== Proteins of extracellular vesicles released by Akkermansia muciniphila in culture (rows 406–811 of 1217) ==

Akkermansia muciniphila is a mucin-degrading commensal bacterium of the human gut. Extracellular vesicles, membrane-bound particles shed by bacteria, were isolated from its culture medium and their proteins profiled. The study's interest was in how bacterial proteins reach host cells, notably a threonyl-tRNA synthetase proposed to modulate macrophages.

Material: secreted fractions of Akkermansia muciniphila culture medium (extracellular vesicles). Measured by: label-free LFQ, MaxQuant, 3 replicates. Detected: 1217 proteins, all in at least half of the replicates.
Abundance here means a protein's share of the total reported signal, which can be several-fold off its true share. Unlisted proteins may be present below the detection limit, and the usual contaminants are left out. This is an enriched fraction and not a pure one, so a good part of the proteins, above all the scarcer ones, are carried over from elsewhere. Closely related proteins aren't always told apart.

Rank	Gene name	Description	Amount (%)	Seen in
406	miaB	tRNA-2-methylthio-N(6)-dimethylallyladenosine synthase	0.054	3/3
407	Amuc_1818	PUA domain containing protein	0.054	3/3
408	rplX	Large ribosomal subunit protein uL24	0.054	3/3
409	Amuc_1800	2,5-didehydrogluconate reductase	0.054	3/3
410	Amuc_0204	Sodium ion-translocating decarboxylase, beta subunit	0.053	3/3
411	Amuc_2070	Catalase	0.053	3/3
412	mnmA	tRNA-specific 2-thiouridylase MnmA	0.053	3/3
413	coaX	Type III pantothenate kinase	0.053	3/3
414	Amuc_1194	DNA topoisomerase (ATP-hydrolyzing)	0.053	3/3
415	Amuc_0481	Lipoprotein	0.052	3/3
416	Amuc_1179	ABC transporter related	0.052	3/3
417	dapA	4-hydroxy-tetrahydrodipicolinate synthase	0.052	3/3
418	Amuc_2014	Cysteine synthase	0.052	3/3
419	Amuc_2103	Methionine--tRNA ligase	0.052	3/3
420	Amuc_0530	Transketolase	0.052	3/3
421	queA	S-adenosylmethionine:tRNA ribosyltransferase-isomerase	0.051	3/3
422	trpA	Tryptophan synthase alpha chain	0.051	3/3
423	Amuc_1753	Fe-S metabolism associated SufE	0.051	3/3
424	Amuc_1242	Inositol-1-monophosphatase	0.051	3/3
425	Amuc_1117	Biotin and thiamin synthesis associated	0.051	3/3
426	Amuc_1114	Outer membrane autotransporter barrel domain protein	0.051	3/3
427	hemL	Glutamate-1-semialdehyde 2,1-aminomutase	0.05	3/3
428	Amuc_0816	Beta sliding clamp	0.05	3/3
429	Amuc_0211	Uracil-DNA glycosylase superfamily	0.05	3/3
430	Amuc_2160	Uncharacterized protein	0.05	3/3
431	Amuc_0392	Coagulation factor 5/8 type domain protein	0.05	3/3
432	Amuc_0748	Riboflavin biosynthesis protein	0.05	3/3
433	Amuc_0730	ATP-grasp domain-containing protein	0.049	3/3
434	Amuc_0073	UBA/THIF-type NAD/FAD binding protein	0.049	3/3
435	Amuc_1139	Uncharacterized protein	0.049	3/3
436	Amuc_0165	Twitching motility protein	0.049	3/3
437	trpD	Anthranilate phosphoribosyltransferase	0.049	3/3
438	Amuc_0444	Serine-type D-Ala-D-Ala carboxypeptidase	0.048	3/3
439	Amuc_1240	Tetratricopeptide TPR_2 repeat protein	0.048	3/3
440	Amuc_0767	BFN domain-containing protein	0.048	3/3
441	Amuc_0541	Ribonuclease, Rne/Rng family	0.048	3/3
442	gpsA	Glycerol-3-phosphate dehydrogenase	0.048	3/3
443	Amuc_2107	PDZ domain-containing protein	0.048	3/3
444	Amuc_0328	AAA_23 domain-containing protein	0.048	3/3
445	dxr	1-deoxy-D-xylulose 5-phosphate reductoisomerase	0.047	3/3
446	Amuc_0683	DNA helicase	0.047	3/3
447	Amuc_0201	Carboxyl transferase	0.047	3/3
448	Amuc_0465	Peptidase M23	0.047	3/3
449	nadK	NAD kinase	0.047	3/3
450	Amuc_1105	DUF3313 domain-containing protein	0.047	3/3
451	Amuc_1327	3-oxoacyl-[acyl-carrier-protein] synthase 2	0.047	3/3
452	Amuc_1267	Uncharacterized protein	0.047	3/3
453	Amuc_1816	Enolase C-terminal domain-containing protein	0.047	3/3
454	Amuc_1136	Uncharacterized protein	0.046	3/3
455	Amuc_1821	Putative SAM-dependent methyltransferase	0.046	3/3
456	Amuc_1110	Two component transcriptional regulator, winged helix family	0.046	3/3
457	Amuc_1689	Dihydrolipoyl dehydrogenase	0.046	3/3
458	Amuc_1283	Outer membrane autotransporter barrel domain protein	0.046	3/3
459	Amuc_2051	Glutamate dehydrogenase	0.046	3/3
460	Amuc_1763	Pyridoxal phosphate homeostasis protein	0.046	3/3
461	pyrD	Dihydroorotate dehydrogenase (quinone)	0.045	3/3
462	Amuc_1969	Uncharacterized protein	0.045	3/3
463	Amuc_0790	O-acetylhomoserine/O-acetylserine sulfhydrylase	0.045	3/3
464	Amuc_0126	Uncharacterized protein	0.045	3/3
465	Amuc_2124	Nicotinate-nucleotide adenylyltransferase	0.045	3/3
466	murA	UDP-N-acetylglucosamine 1-carboxyvinyltransferase	0.044	3/3
467	Amuc_2066	Aldehyde Dehydrogenase	0.044	3/3
468	Amuc_1619	Ribosomal L11 methyltransferase	0.044	3/3
469	Amuc_1580	Nucleoside-diphosphate kinase	0.043	3/3
470	Amuc_0283	Uncharacterized protein	0.043	3/3
471	Amuc_0208	Glucose-1-phosphate thymidylyltransferase	0.043	3/3
472	Amuc_0724	Glucan endo-1,3-beta-D-glucosidase	0.043	3/3
473	Amuc_0625	Exo-alpha-sialidase	0.043	3/3
474	Amuc_0377	Transcriptional regulator, TetR family	0.043	3/3
475	pyrB	Aspartate carbamoyltransferase catalytic subunit	0.043	3/3
476	Amuc_0374	DNA polymerase III subunit alpha	0.043	3/3
477	atpA	ATP synthase subunit alpha	0.043	3/3
478	Amuc_0903	N-acetylmuramoyl-L-alanine amidase family 2	0.043	2/3
479	eno	Enolase	0.042	3/3
480	Amuc_1272	Uncharacterized protein	0.042	3/3
481	prmC	Release factor glutamine methyltransferase	0.042	3/3
482	speA	Biosynthetic arginine decarboxylase	0.042	3/3
483	tgt	Queuine tRNA-ribosyltransferase	0.042	3/3
484	gatA	Glutamyl-tRNA(Gln) amidotransferase subunit A	0.042	3/3
485	Amuc_2041	Efflux transporter, RND family, MFP subunit	0.042	3/3
486	Amuc_2178	Amino-acid N-acetyltransferase	0.041	3/3
487	Amuc_0977	LysM domain-containing protein	0.041	3/3
488	Amuc_0362	Uncharacterized protein	0.041	3/3
489	Amuc_1060	Membrane-fusion protein-like protein	0.041	3/3
490	Amuc_2102	Aminotransferase class I and II	0.041	3/3
491	Amuc_0461	PDZ/DHR/GLGF domain protein	0.041	3/3
492	bioA	Adenosylmethionine-8-amino-7-oxononanoate aminotransferase	0.041	3/3
493	Amuc_1856	Metallophosphoesterase	0.04	3/3
494	Amuc_0388	Uncharacterized protein	0.04	3/3
495	prfB	Peptide chain release factor 2	0.04	3/3
496	lysA	Diaminopimelate decarboxylase	0.04	3/3
497	Amuc_0489	SufBD protein	0.04	3/3
498	alaS	Alanine--tRNA ligase	0.04	3/3
499	cobT	Nicotinate-nucleotide--dimethylbenzimidazole phosphoribosyltransferase	0.04	3/3
500	Amuc_1268	L-serine dehydratase	0.04	3/3
501	polA	DNA polymerase I	0.039	3/3
502	Amuc_0332	Uncharacterized protein	0.039	3/3
503	rnr	Ribonuclease R	0.039	3/3
504	Amuc_1581	Glycosyl transferase family 2	0.039	3/3
505	Amuc_1892	Glycosyl transferase family 2	0.039	3/3
506	Amuc_0610	Tetratricopeptide TPR_2 repeat protein	0.039	3/3
507	Amuc_0473	Aspartyl protease	0.039	3/3
508	Amuc_0847	Metal dependent phosphohydrolase	0.039	3/3
509	Amuc_1940	YbjN domain-containing protein	0.038	3/3
510	murB	Multifunctional fusion protein	0.038	3/3
511	Amuc_0403	ABC transporter related	0.038	3/3
512	nuoD	NADH-quinone oxidoreductase subunit D	0.038	3/3
513	Amuc_1258	Glutamine synthetase catalytic region	0.038	3/3
514	Amuc_0068	2-C-methyl-D-erythritol 4-phosphate cytidylyltransferase	0.038	3/3
515	Amuc_0469	GCN5-related N-acetyltransferase	0.038	3/3
516	Amuc_2001	Putative lipoprotein	0.038	3/3
517	Amuc_1567	Methylated-DNA--protein-cysteine methyltransferase	0.037	3/3
518	Amuc_1464	Squalene/phytoene synthase	0.037	3/3
519	frr	Ribosome-recycling factor	0.037	3/3
520	Amuc_0807	TrkA-N domain protein	0.037	3/3
521	Amuc_1901	Metallophosphoesterase	0.036	3/3
522	rsgA	Small ribosomal subunit biogenesis GTPase RsgA	0.036	3/3
523	Amuc_1834	Uncharacterized protein	0.036	3/3
524	Amuc_1579	Uncharacterized protein	0.036	3/3
525	Amuc_0191	DUF1573 domain-containing protein	0.036	3/3
526	trmD	tRNA (guanine-N(1)-)-methyltransferase	0.036	3/3
527	ddl	D-alanine--D-alanine ligase	0.036	3/3
528	Amuc_1770	Transcriptional regulator, AsnC family	0.036	3/3
529	Amuc_1452	Excinuclease ABC, A subunit	0.036	3/3
530	Amuc_1687	OMP_b-brl domain-containing protein	0.036	3/3
531	Amuc_0862	Anaerobic ribonucleoside-triphosphate reductase	0.036	3/3
532	Amuc_0698	Beta-glucanase	0.036	3/3
533	metXA	Homoserine O-acetyltransferase	0.035	3/3
534	Amuc_1755	Sulfatase	0.035	3/3
535	Amuc_0873	Amino acid-binding ACT	0.035	3/3
536	folD	Bifunctional protein FolD	0.035	3/3
537	Amuc_1457	5-proFAR isomerase	0.035	3/3
538	Amuc_0326	Uncharacterized protein	0.035	3/3
539	Amuc_2111	ErfK/YbiS/YcfS/YnhG family protein	0.035	3/3
540	Amuc_1588	YlbF family regulator	0.035	3/3
541	tatA	Sec-independent protein translocase protein TatA	0.035	3/3
542	Amuc_0994	3-oxoacyl-[acyl-carrier-protein] reductase	0.035	3/3
543	Amuc_1824	DUF1573 domain-containing protein	0.035	3/3
544	Amuc_0703	Alanine--glyoxylate transaminase	0.035	3/3
545	Amuc_1521	DNA methylase N-4/N-6 domain protein	0.034	3/3
546	murD	UDP-N-acetylmuramoylalanine--D-glutamate ligase	0.034	3/3
547	Amuc_2082	Glycosyl transferase group 1	0.034	3/3
548	Amuc_1690	Nucleotidyltransferase substrate binding protein, HI0074 family	0.034	2/3
549	Amuc_0455	Lipolytic protein G-D-S-L family	0.034	3/3
550	proA	Gamma-glutamyl phosphate reductase	0.034	3/3
551	Amuc_2176	Excinuclease ABC, A subunit	0.034	3/3
552	Amuc_1566	Iron-containing alcohol dehydrogenase	0.034	3/3
553	Amuc_1983	Methylmalonyl-CoA mutase, large subunit	0.033	3/3
554	Amuc_0210	6-phosphofructokinase	0.033	3/3
555	Amuc_2050	Y1_Tnp domain-containing protein	0.033	3/3
556	Amuc_0451	Sulfatase	0.033	3/3
557	rlmN	Probable dual-specificity RNA methyltransferase RlmN	0.033	3/3
558	Amuc_1401	Hydrogenase expression/formation protein HypD	0.033	3/3
559	Amuc_0098	Fmu (Sun) domain protein	0.033	3/3
560	thyA	Thymidylate synthase	0.033	3/3
561	Amuc_1423	SHD1 domain-containing protein	0.032	3/3
562	Amuc_0966	YkuD domain-containing protein	0.032	3/3
563	ispH	4-hydroxy-3-methylbut-2-enyl diphosphate reductase	0.032	3/3
564	Amuc_0837	SASA domain-containing protein	0.032	3/3
565	Amuc_0134	Peptidase M28	0.032	3/3
566	Amuc_0128	DNA topoisomerase (ATP-hydrolyzing)	0.032	3/3
567	Amuc_2012	Transcriptional regulator, BadM/Rrf2 family	0.032	3/3
568	kdsB	3-deoxy-manno-octulosonate cytidylyltransferase	0.032	3/3
569	Amuc_1491	Glutamyl-tRNA synthetase class Ic	0.032	3/3
570	Amuc_1722	Outer membrane autotransporter barrel domain protein	0.032	3/3
571	Amuc_2085	Glycosyltransferase family 1 protein	0.031	3/3
572	Amuc_1989	LamG domain-containing protein	0.031	3/3
573	Amuc_2019	Beta-N-acetylhexosaminidase	0.031	3/3
574	Amuc_1977	Methyltrans_SAM domain-containing protein	0.031	3/3
575	Amuc_1568	Uncharacterized protein	0.031	3/3
576	Amuc_1034	Thioredoxin-like_fold domain-containing protein	0.031	3/3
577	rph	Ribonuclease PH	0.031	3/3
578	gmd	GDP-mannose 4,6-dehydratase	0.031	3/3
579	Amuc_1399	Carbamoyltransferase	0.031	3/3
580	Amuc_1841	Thioredoxin domain	0.031	3/3
581	Amuc_0337	Prephenate dehydrogenase	0.031	3/3
582	Amuc_1484	Thioredoxin domain-containing protein	0.03	3/3
583	Amuc_0162	DUF883_C domain-containing protein	0.03	3/3
584	Amuc_2028	Transcriptional regulator, MarR family	0.03	3/3
585	Amuc_1842	RNA polymerase, sigma-24 subunit, ECF subfamily	0.03	3/3
586	Amuc_0917	Peptidase U32	0.03	3/3
587	Amuc_0460	Uncharacterized protein	0.03	3/3
588	thiM	Hydroxyethylthiazole kinase	0.029	3/3
589	Amuc_1780	DUF58 domain-containing protein	0.029	3/3
590	Amuc_1725	Acyl-ACP thioesterase	0.029	3/3
591	Amuc_1611	Ferredoxin	0.029	3/3
592	Amuc_0373	GCN5-related N-acetyltransferase	0.029	3/3
593	thiC	Phosphomethylpyrimidine synthase	0.029	3/3
594	Amuc_1911	Iron-containing alcohol dehydrogenase	0.029	3/3
595	Amuc_0311	Signal transduction histidine kinase, nitrogen specific, NtrB	0.029	3/3
596	tmk	Thymidylate kinase	0.029	3/3
597	mutS	DNA mismatch repair protein MutS	0.029	3/3
598	argG	Argininosuccinate synthase	0.029	3/3
599	Amuc_0097	ROK family protein	0.028	3/3
600	Amuc_1213	Uncharacterized protein	0.028	3/3
601	larC	Pyridinium-3,5-bisthiocarboxylic acid mononucleotide nickel insertion protein	0.028	3/3
602	Amuc_0612	DNA polymerase III delta subunit	0.028	3/3
603	Amuc_0350	Putative ATP-binding protein	0.028	3/3
604	Amuc_0009	Bifunctional chorismate mutase/prephenate dehydratase	0.028	3/3
605	rsmI	Ribosomal RNA small subunit methyltransferase I	0.028	3/3
606	aat	Leucyl/phenylalanyl-tRNA--protein transferase	0.028	3/3
607	Amuc_1495	3-dehydroquinate dehydratase	0.028	3/3
608	folE2	GTP cyclohydrolase FolE2	0.027	3/3
609	Amuc_1527	Aldo/keto reductase	0.027	3/3
610	Amuc_1269	Thioredoxin reductase	0.027	3/3
611	Amuc_1533	Indole-3-glycerol-phosphate synthase	0.027	3/3
612	trpF	N-(5-phosphoribosyl)anthranilate isomerase	0.027	3/3
613	Amuc_0739	Transferase hexapeptide repeat containing protein	0.027	3/3
614	murG	UDP-N-acetylglucosamine--N-acetylmuramyl-(pentapeptide) pyrophosphoryl-undecaprenol N-acetylglucosamine transferase	0.027	3/3
615	Amuc_1593	Fibronectin type-III domain-containing protein	0.027	3/3
616	Amuc_2060	Bacteriophage head to tail connecting protein	0.027	3/3
617	Amuc_1747	Cytidyltransferase-related domain protein	0.026	3/3
618	Amuc_1616	Polysaccharide deacetylase	0.026	3/3
619	bioD	ATP-dependent dethiobiotin synthetase BioD	0.026	3/3
620	acpS	Holo-[acyl-carrier-protein] synthase	0.026	3/3
621	Amuc_1692	2-oxoglutarate dehydrogenase complex component E2	0.026	3/3
622	Amuc_0278	NUDIX hydrolase	0.026	3/3
623	Amuc_0090	Hydroxymethylbilane synthase	0.026	3/3
624	Amuc_0824	Lactase	0.026	3/3
625	Amuc_0753	Glycosyl transferase family 8	0.026	3/3
626	Amuc_0709	Probable transcriptional regulatory protein Amuc_0709	0.026	3/3
627	Amuc_0948	N-acetylglucosamine-6-phosphate deacetylase	0.026	3/3
628	Amuc_0183	Beta-lactamase	0.026	3/3
629	Amuc_0336	TonB-dependent receptor	0.026	3/3
630	Amuc_0734	Uncharacterized protein	0.026	3/3
631	rimO	Ribosomal protein uS12 methylthiotransferase RimO	0.026	3/3
632	Amuc_1731	Uncharacterized protein	0.025	3/3
633	Amuc_0682	OmpA/MotB domain protein	0.025	3/3
634	Amuc_0858	Cyclic nucleotide-binding protein	0.025	3/3
635	Amuc_1618	Riboflavin synthase, alpha subunit	0.025	3/3
636	thrS	Threonine--tRNA ligase	0.025	3/3
637	ruvB	Holliday junction branch migration complex subunit RuvB	0.025	3/3
638	Amuc_1543	Formate C-acetyltransferase	0.025	3/3
639	Amuc_0664	Cell wall hydrolase/autolysin	0.025	3/3
640	Amuc_1027	ABC transporter related	0.025	3/3
641	pfkA	ATP-dependent 6-phosphofructokinase	0.025	3/3
642	menD	2-succinyl-5-enolpyruvyl-6-hydroxy-3-cyclohexene-1-carboxylate synthase	0.025	3/3
643	pnp	Polyribonucleotide nucleotidyltransferase	0.025	3/3
644	Amuc_0387	Uncharacterized protein	0.025	3/3
645	Amuc_1196	DUF302 domain-containing protein	0.025	3/3
646	Amuc_0441	Nucleoside-diphosphate sugar epimerase	0.025	3/3
647	Amuc_0267	DUF177 domain-containing protein	0.025	3/3
648	Amuc_1461	Ribosomal RNA small subunit methyltransferase E	0.025	3/3
649	Amuc_0325	Site-specific DNA-methyltransferase (cytosine-N(4)-specific)	0.024	3/3
650	Amuc_1565	Alpha-2-macroglobulin domain protein	0.024	3/3
651	lipA	Lipoyl synthase	0.024	3/3
652	Amuc_0875	Glycoside hydrolase family 16	0.024	3/3
653	Amuc_0486	Ferric uptake regulator, Fur family	0.024	3/3
654	Amuc_1413	Capsular exopolysaccharide family	0.024	3/3
655	Amuc_0371	Two component regulator propeller domain protein	0.024	3/3
656	Amuc_0605	UvrB/UvrC protein	0.024	3/3
657	Amuc_1562	ATP-dependent nuclease subunit B-like protein	0.024	3/3
658	Amuc_2161	Acyl-CoA synthetase (AMP-forming)/AMP-acid ligase II-like protein	0.024	3/3
659	Amuc_1262	Pyridoxamine 5-phosphate oxidase	0.024	3/3
660	Amuc_0888	Transcriptional regulator, MerR family	0.024	3/3
661	Amuc_1434	DUF6268 domain-containing protein	0.024	3/3
662	atpD	ATP synthase subunit beta	0.024	3/3
663	Amuc_1252	Glutamine synthetase catalytic region	0.023	3/3
664	Amuc_0031	NTP_transferase domain-containing protein	0.023	3/3
665	Amuc_1903	GGGtGRT protein	0.023	3/3
666	Amuc_1273	Uncharacterized protein	0.023	3/3
667	mnmG	tRNA uridine 5-carboxymethylaminomethyl modification enzyme MnmG	0.023	3/3
668	Amuc_1910	Uncharacterized protein	0.023	3/3
669	Amuc_1129	Uncharacterized protein	0.023	3/3
670	Amuc_0561	Sun protein	0.023	3/3
671	glnS	Glutamine--tRNA ligase	0.023	3/3
672	Amuc_0396	Type I phosphodiesterase/nucleotide pyrophosphatase	0.023	3/3
673	Amuc_1530	Uncharacterized protein	0.023	3/3
674	Amuc_1717	TPR_REGION domain-containing protein	0.023	3/3
675	Amuc_1377	DNA helicase	0.022	3/3
676	Amuc_1693	Oxoglutarate dehydrogenase (succinyl-transferring)	0.022	3/3
677	nth	Endonuclease III	0.022	3/3
678	Amuc_1386	Dihydropteroate synthase	0.022	3/3
679	Amuc_0010	Alpha-L-fucosidase	0.022	3/3
680	Amuc_0581	Meso-diaminopimelate D-dehydrogenase	0.022	3/3
681	Amuc_1537	Outer membrane autotransporter barrel domain protein	0.022	3/3
682	Amuc_2026	Beta-lactamase domain protein	0.022	3/3
683	leuC	3-isopropylmalate dehydratase large subunit	0.022	3/3
684	mutL	DNA mismatch repair protein MutL	0.022	3/3
685	Amuc_0053	Periplasmic solute binding protein	0.022	3/3
686	Amuc_2043	RND efflux system, outer membrane lipoprotein, NodT family	0.022	3/3
687	Amuc_2029	Efflux transporter, RND family, MFP subunit	0.022	3/3
688	Amuc_0137	SLA1 homology domain-containing protein	0.022	3/3
689	Amuc_1516	Putative PAS/PAC sensor protein	0.022	3/3
690	Amuc_2112	Uncharacterized protein	0.022	3/3
691	Amuc_0573	3-5 exonuclease	0.022	3/3
692	Amuc_1067	Transcriptional regulator, ArsR family	0.022	3/3
693	Amuc_0704	DUF1015 domain-containing protein	0.022	3/3
694	Amuc_0275	Preprotein translocase, YajC subunit	0.022	3/3
695	Amuc_0115	Uncharacterized protein	0.022	3/3
696	Amuc_2090	Glycosyl transferase group 1	0.021	3/3
697	Amuc_1720	AMP-dependent synthetase and ligase	0.021	3/3
698	Amuc_0513	Uncharacterized protein	0.021	3/3
699	argJ	Arginine biosynthesis bifunctional protein ArgJ	0.021	3/3
700	Amuc_0547	Biopolymer transporter ExbD	0.021	3/3
701	Amuc_1802	Aldo/keto reductase	0.021	3/3
702	Amuc_0106	Beta-lactamase	0.021	3/3
703	Amuc_0740	Haloacid dehalogenase domain protein hydrolase	0.02	3/3
704	nadE	Glutamine-dependent NAD(+) synthetase	0.02	3/3
705	Amuc_2151	SAM-dependent methyltransferase	0.02	3/3
706	Amuc_0509	ATP synthase F(1) sector subunit delta	0.02	3/3
707	Amuc_1022	Lipolytic protein G-D-S-L family	0.02	3/3
708	Amuc_0584	Outer membrane autotransporter barrel domain protein	0.02	3/3
709	Amuc_1742	Methyltransferase type 11	0.02	3/3
710	Amuc_0235	Alpha-glucan phosphorylase	0.02	3/3
711	nuoB	NADH-quinone oxidoreductase subunit B	0.02	2/3
712	Amuc_1756	Phosphoenolpyruvate-protein phosphotransferase	0.02	3/3
713	Amuc_1017	AB hydrolase-1 domain-containing protein	0.02	3/3
714	Amuc_1544	Lipolytic protein G-D-S-L family	0.02	3/3
715	truA	tRNA pseudouridine synthase A	0.02	3/3
716	gatB	Aspartyl/glutamyl-tRNA(Asn/Gln) amidotransferase subunit B	0.02	3/3
717	Amuc_1905	Site-specific DNA-methyltransferase (Adenine-specific)	0.02	3/3
718	Amuc_1915	Site-specific DNA-methyltransferase (adenine-specific)	0.02	3/3
719	Amuc_1798	Aminotransferase class I and II	0.02	3/3
720	Amuc_0365	Squalene/phytoene synthase	0.02	3/3
721	Amuc_1116	Type-4 uracil-DNA glycosylase	0.019	3/3
722	Amuc_1101	Cell division protein FtsA	0.019	3/3
723	Amuc_0103	ABC transporter related	0.019	3/3
724	acpP	Acyl carrier protein	0.019	3/3
725	Amuc_1079	L-aspartate oxidase	0.019	3/3
726	Amuc_0828	Two component transcriptional regulator, winged helix family	0.019	3/3
727	Amuc_0256	2-amino-4-hydroxy-6-hydroxymethyldihydropteridine pyrophosphokinase	0.019	2/3
728	Amuc_1191	Putative pre-16S rRNA nuclease	0.019	3/3
729	Amuc_0102	Efflux transporter, RND family, MFP subunit	0.019	3/3
730	dnaG	DNA primase	0.019	3/3
731	Amuc_0431	Pyruvate kinase	0.019	3/3
732	Amuc_0834	Transcriptional regulator, MarR family with acetyltransferase activity	0.019	3/3
733	Amuc_1945	Uncharacterized protein	0.019	3/3
734	Amuc_1577	DNA-directed RNA polymerase, omega subunit	0.019	3/3
735	Amuc_1531	Anthranilate synthase	0.019	3/3
736	Amuc_1988	Uncharacterized protein	0.018	3/3
737	Amuc_1919	Nucleotidyl transferase	0.018	3/3
738	Amuc_0965	Tetratricopeptide repeat protein	0.018	3/3
739	Amuc_0369	Beta-N-acetylhexosaminidase	0.018	3/3
740	Amuc_1140	Glycos_transf_1 domain-containing protein	0.018	3/3
741	Amuc_0475	Methyltransferase	0.018	3/3
742	Amuc_0563	Prepilin-type N-terminal cleavage/methylation domain-containing protein	0.018	3/3
743	Amuc_0022	Lipolytic protein G-D-S-L family	0.018	3/3
744	Amuc_1231	DNA repair protein RadC	0.018	3/3
745	Amuc_1697	Protein tyrosine phosphatase	0.018	3/3
746	queF	NADPH-dependent 7-cyano-7-deazaguanine reductase	0.018	3/3
747	Amuc_0618	Methyltransferase type 11	0.018	3/3
748	Amuc_0405	Outer membrane chaperone Skp (OmpH)	0.018	3/3
749	Amuc_0158	CN hydrolase domain-containing protein	0.018	3/3
750	tilS	tRNA(Ile)-lysidine synthase	0.018	3/3
751	purN	Phosphoribosylglycinamide formyltransferase	0.018	3/3
752	Amuc_0900	Uncharacterized protein	0.018	3/3
753	Amuc_0736	Protein tyrosine phosphatase	0.018	3/3
754	Amuc_0609	Lipopolysaccharide-assembly	0.018	3/3
755	lipB	Octanoyltransferase	0.018	3/3
756	Amuc_0823	Lipid A deacylase LpxR family protein	0.018	3/3
757	Amuc_1288	Peptidase U32	0.018	3/3
758	Amuc_2021	NUDIX hydrolase	0.017	3/3
759	Amuc_2084	Glycosyl transferase group 1	0.017	3/3
760	mnmE	tRNA modification GTPase MnmE	0.017	3/3
761	Amuc_1098	Type II and III secretion system protein	0.017	3/3
762	lpxA	Acyl-[acyl-carrier-protein]--UDP-N-acetylglucosamine O-acyltransferase	0.017	3/3
763	Amuc_1526	Lipoate-protein ligase A-like protein	0.017	3/3
764	Amuc_1013	DUF2589 domain-containing protein	0.017	3/3
765	Amuc_0227	Alginate export domain-containing protein	0.017	3/3
766	Amuc_0792	Radical SAM domain protein	0.017	3/3
767	Amuc_1477	4-hydroxythreonine-4-phosphate dehydrogenase	0.017	3/3
768	Amuc_0021	RNA polymerase, sigma 54 subunit, RpoN	0.016	3/3
769	purD	Phosphoribosylamine--glycine ligase	0.016	3/3
770	Amuc_1699	Aminoglycoside phosphotransferase	0.016	3/3
771	Amuc_0743	Uncharacterized protein	0.016	2/3
772	Amuc_1445	ABC transporter related	0.016	3/3
773	Amuc_0055	ABC transporter related	0.016	3/3
774	Amuc_0866	Mucin-associated surface protein (MASP)	0.016	3/3
775	Amuc_0571	MazG family protein	0.016	3/3
776	pstB	Phosphate import ATP-binding protein PstB	0.016	3/3
777	Amuc_0694	HlyD family efflux transporter periplasmic adaptor subunit	0.016	3/3
778	Amuc_1549	Cof-like hydrolase	0.016	3/3
779	Amuc_1462	Haloacid dehalogenase domain protein hydrolase	0.016	3/3
780	Amuc_1817	dTDP-4-dehydrorhamnose reductase	0.016	3/3
781	Amuc_0884	DUF1009 domain-containing protein	0.016	3/3
782	aroB	3-dehydroquinate synthase	0.016	3/3
783	Amuc_1392	Beta-ketoacyl synthase	0.016	3/3
784	priA	Primosomal protein N	0.016	3/3
785	Amuc_1188	Uncharacterized protein	0.016	3/3
786	Amuc_0466	TPR repeat-containing protein	0.016	3/3
787	Amuc_0878	Beta-lactamase domain protein	0.016	3/3
788	Amuc_1984	Methylmalonyl-CoA mutase	0.016	3/3
789	Amuc_1597	Polyprenyl synthetase	0.016	3/3
790	Amuc_1668	AAA ATPase central domain protein	0.016	3/3
791	Amuc_0501	TDP-4-keto-6-deoxy-D-glucose transaminase	0.016	3/3
792	Amuc_0442	Glycosyl transferase group 1	0.015	3/3
793	Amuc_2120	DUF58 domain-containing protein	0.015	3/3
794	Amuc_1198	Cobalt ABC transporter, ATPase subunit	0.015	3/3
795	Amuc_0568	Thioesterase superfamily protein	0.015	2/3
796	pdxJ	Pyridoxine 5'-phosphate synthase	0.015	3/3
797	Amuc_0471	Phosphopantothenate--cysteine ligase	0.015	3/3
798	Amuc_1099	Uncharacterized protein	0.015	3/3
799	Amuc_1094	ROK family protein	0.015	3/3
800	Amuc_0672	ABC transporter related	0.015	3/3
801	Amuc_1645	tRNA-dihydrouridine synthase	0.015	3/3
802	Amuc_1438	Glycosyl hydrolase family 98 putative carbohydrate binding module	0.015	3/3
803	Amuc_1993	Uncharacterized protein	0.015	3/3
804	Amuc_0345	Exonuclease RNase T and DNA polymerase III	0.015	2/3
805	Amuc_1143	YD repeat protein	0.015	3/3
806	Amuc_0760	Fucosyltransferase C-terminal domain-containing protein	0.015	3/3
807	Amuc_1589	Aminotransferase	0.015	3/3
808	Amuc_0961	DUF362 domain-containing protein	0.015	3/3
809	Amuc_0797	Protein serine/threonine phosphatase	0.015	3/3
810	Amuc_1520	DUF4391 domain-containing protein	0.015	3/3
811	Amuc_1237	Excinuclease ABC C subunit domain protein	0.015	3/3